Title: Saccharomyces cerevisiae STI1 – Heat shock protein STI1 [P15705]

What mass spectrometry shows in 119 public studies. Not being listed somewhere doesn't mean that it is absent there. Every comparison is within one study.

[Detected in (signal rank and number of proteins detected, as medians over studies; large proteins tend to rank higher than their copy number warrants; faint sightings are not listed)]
• meiotic cells: #98 of 2600 (1 study)
• colonies: #110 of 2500 (1 study)
• cultured cells: #150 of 2800 (96 studies, middle half 94 to 230)
• yeast bread (Triticum aestivum with Saccharomyces cerevisiae): #660 of 1400 (1 study)

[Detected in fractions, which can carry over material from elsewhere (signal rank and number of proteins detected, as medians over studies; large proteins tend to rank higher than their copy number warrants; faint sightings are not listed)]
• cultured cells, soluble fraction: #140 of 2200 (4 studies, 120 to 310)
• cultured cells, cytosol: #190 of 2600 (1 study)
• cultured cells, insoluble fraction: #290 of 3000 (2 studies, 250 to 340)
• cultured cells, 1,000 g pellet: #350 of 3900 (1 study)
• cultured cells, 3,000 g pellet: #450 of 3900 (1 study)
• cultured cells, nucleus: #420 of 3400 (2 studies, 280 to 550)
• cultured cells, vacuoles: #300 of 1600 (4 studies, 210 to 360)
• cultured cells, 12,000 g pellet: #460 of 3600 (1 study)
• cultured cells, 24,000 g pellet: #480 of 3400 (1 study)
• cultured cells, 6,000 g pellet: #590 of 4000 (1 study)
• cultured cells, mitochondria: #580 of 3500 (2 studies, 360 to 800)
• cultured cells, chromatin: #840 of 4300 (2 studies, 600 to 1100)
• cultured cells, 78,000 g pellet: #690 of 2800 (1 study)

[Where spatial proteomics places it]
• cytosol: yeast cells

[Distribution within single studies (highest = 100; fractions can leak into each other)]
• fractions of cultured cells: whole 100, crude membranes 15, carbonate-washed membranes 10, ER membranes, Rtn1 immunoisolation 3
• fractions of cultured cells: 100 kDa filter retentate 100, 50 kDa filter retentate 67, 30 kDa filter retentate 50
• fractions of cultured cells: cytosol 100, 1,000 g pellet 48, 3,000 g pellet 40, 12,000 g pellet 26, down to 78,000 g pellet 11

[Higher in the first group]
• rpn4 deletion vs wild type, both untreated, in wild-type Saccharomyces cerevisiae cells grown in SCD medium: 2-fold (n=4)
• 37 °C for 30 min vs 25 °C, in Saccharomyces cerevisiae cultures (total lysate): 1.9-fold (n=3)
• 42 °C for 30 min vs 25 °C, in Saccharomyces cerevisiae cultures (total lysate): 2.1-fold (n=3)
• 37 °C for 30 min vs 25 °C, in soluble fraction of Saccharomyces cerevisiae cultures: 1.8-fold (n=6)
• 42 °C for 30 min vs 25 °C, in soluble fraction of Saccharomyces cerevisiae cultures: 1.8-fold (n=6); this study has 2 more such comparisons
• heat stress 37 °C for 30 min vs 25 °C, both with bortezomib, in Saccharomyces cerevisiae cells in culture, treated with bortezomib: 2-fold (n=3)
• heat stress 42 °C for 30 min vs 25 °C, both with bortezomib, in Saccharomyces cerevisiae cells in culture, treated with bortezomib: 1.9-fold (n=3)
• 42 °C for 60 min vs 25 °C, wild type, in Saccharomyces cerevisiae cells: 2.6-fold (n=3)
• 37 °C for 60 min vs 25 °C, wild type, in Saccharomyces cerevisiae cells: 2.1-fold (n=2)
• 42 °C for 30 min vs 25 °C, control strain, in Saccharomyces cerevisiae anchor-away strain cells: 2.1-fold (n=3)
• 41°C for 4 h vs 25°C, in wild-type, in Saccharomyces cerevisiae BY4741 cells grown in YPD: 3.1-fold (n=3)
• heat stress (39 C) vs unstressed, in formaldehyde cross-linked total lysate (low-speed clarified) of Saccharomyces cerevisiae cells expressing Myc-tagged Tpk3: 2.9-fold (n=3)
• heat stress (39 C) vs unstressed, supernatant fraction, in high-speed sedimentation fractions of cross-linked lysate of Saccharomyces cerevisiae cells expressing Myc-tagged Tpk3: 2.8-fold (n=3)
• desiccated and rehydrated soluble fraction vs total lysate, in clarified lysate of Saccharomyces cerevisiae BY4742 cells from log-phase culture: 1.8-fold (n=3)
• prior heat shock vs no heat shock, 1 h glucose starvation, in haploid Saccharomyces cerevisiae cells grown in SCD medium: 2.7-fold (n=4)
• prior heat shock vs no heat shock, 20 h glucose starvation, in haploid Saccharomyces cerevisiae cells grown in SCD medium: 2.4-fold (n=4)
• 37 °C vs 23 °C in wild type, in mitochondria isolated from Saccharomyces cerevisiae YPH499 cells: 3.1-fold (n=4)

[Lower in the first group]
• nitrogen limitation (C/N 30) vs carbon limitation, in Saccharomyces cerevisiae chemostat cultures at dilution rate 0.2 per hour: 1.6-fold (n=2)
• nitrogen limitation (C/N 50) vs carbon limitation, in Saccharomyces cerevisiae chemostat cultures at dilution rate 0.2 per hour: 1.6-fold (n=2)
• Hsf1 depletion with Msn2/Msn4 deletion vs wild type, at 37 °C for 60 min, in Saccharomyces cerevisiae cells: 3.1-fold (n=3)
• Hsf1 depletion with Msn2/Msn4 deletion vs wild type, at 42 °C for 60 min, in Saccharomyces cerevisiae cells: 2.2-fold (n=3)
• Hsf1 depletion with Msn2/Msn4 deletion vs control strain, at 37 °C for 30 min, in Saccharomyces cerevisiae anchor-away strain cells: 2.5-fold (n=3)
• Hsf1 depletion with Msn2/Msn4 deletion vs control strain, at 42 °C for 30 min, in Saccharomyces cerevisiae anchor-away strain cells: 2.1-fold (n=3)
• 0.45 mM H2O2 (15 min) vs untreated, monosome fraction, in sucrose gradient fractions of formaldehyde-crosslinked cytoplasmic extracts from Saccharomyces cerevisiae BY4741 cells: 1.8-fold (n=4)
• 10 mM 3-AT (15 min) vs untreated, monosome fraction, in sucrose gradient fractions of formaldehyde-crosslinked cytoplasmic extracts from Saccharomyces cerevisiae BY4741 cells: 1.8-fold (n=4)

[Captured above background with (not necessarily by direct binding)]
• HA-PUB1 mutant N pull-down vs background control pull-down, in anti-HA pull-downs from Saccharomyces cerevisiae cell lysates: 3.8-fold (n=5)
• GFP-Sgt1 pull-down vs GFP alone, at 30 °C, in anti-GFP pull-downs from Saccharomyces cerevisiae cells expressing GFP or GFP-Sgt1: 3.5-fold (n=4)
• GFP-Sgt1 pull-down vs GFP alone, after heat shock at 42 °C for 30 min, in anti-GFP pull-downs from Saccharomyces cerevisiae cells expressing GFP or GFP-Sgt1: 5.8-fold (n=4)
• His-Hsc82 pull-down vs untagged strain pull-down, in cobalt-affinity pull-downs from UV-irradiated Saccharomyces cerevisiae W303 cells: quantified only in His-Hsc82 WT (n=3)
• His-Hsp90-Bpa pull-down vs untagged strain pull-down, in cobalt-affinity pull-downs from UV-irradiated Saccharomyces cerevisiae W303 cells: quantified only in Hsp90-Bpa (n=3)
• ALFA-tagged Lcb1 pull-down vs untagged control pull-down, in anti-ALFA pull-downs from Saccharomyces cerevisiae cells: 2.1-fold (n=3)

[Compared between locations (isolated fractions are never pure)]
• pellet vs supernatant fraction, unstressed, in high-speed sedimentation fractions of cross-linked lysate of Saccharomyces cerevisiae cells expressing Myc-tagged Tpk3: 55-fold lower (n=3)
• Elo3-isolated ER membranes vs whole cell lysate, in Saccharomyces cerevisiae cells expressing Elo3 bait grown in SCD complete medium: 14-fold lower (n=3)
• Rtn1-isolated ER membranes vs whole cell lysate, in Saccharomyces cerevisiae cells expressing Rtn1 bait grown in SCD complete medium: 13-fold lower (n=3)

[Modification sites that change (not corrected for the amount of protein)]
• S227 phosphorylation (P15705): starvation vs exponential growth, in Saccharomyces cerevisiae BY4741 cells: 2.2-fold higher (n=2)
• S232 phosphorylation (P15705): nitrogen starvation vs exponential growth, wild type, in Saccharomyces cerevisiae wild-type cells grown in synthetic dextrose complete medium: 1.6-fold higher (n=6)
• S245 phosphorylation (P15705): 8 days of starvation vs exponential growth, both untreated, in Saccharomyces cerevisiae cells grown in SD medium: quantified only in day 8 untreated (n=3)
• S248 phosphorylation (P15705): 8 days of starvation vs exponential growth, both untreated, in Saccharomyces cerevisiae cells grown in SD medium: quantified only in day 8 untreated (n=3)
• S248 phosphorylation (P15705): nitrogen starvation vs exponential growth, wild type, in Saccharomyces cerevisiae wild-type cells grown in synthetic dextrose complete medium: 2.1-fold higher (n=6)
• S523 phosphorylation (P15705): nitrogen starvation vs exponential growth, wild type, in Saccharomyces cerevisiae wild-type cells grown in synthetic dextrose complete medium: 1.9-fold lower (n=6)
• T37 phosphorylation (P15705): nitrogen starvation vs exponential growth, wild type, in Saccharomyces cerevisiae wild-type cells grown in synthetic dextrose complete medium: 2.1-fold higher (n=6)